## Oryza sativa Fructose-bisphosphate aldolase (Os01g0118000) [Q94JJ0]

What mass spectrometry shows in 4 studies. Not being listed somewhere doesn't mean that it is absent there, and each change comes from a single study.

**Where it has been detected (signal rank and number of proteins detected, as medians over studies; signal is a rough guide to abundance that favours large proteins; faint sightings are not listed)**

• leaf	#780 of 8200 (2 studies, 150 to 1400)
• shoot (Oryza sativa with Rhizoctonia solani)	#830 of 4300 (1 study)
• shoot	#840 of 4300 (1 study)
• seedling	#970 of 4200 (1 study)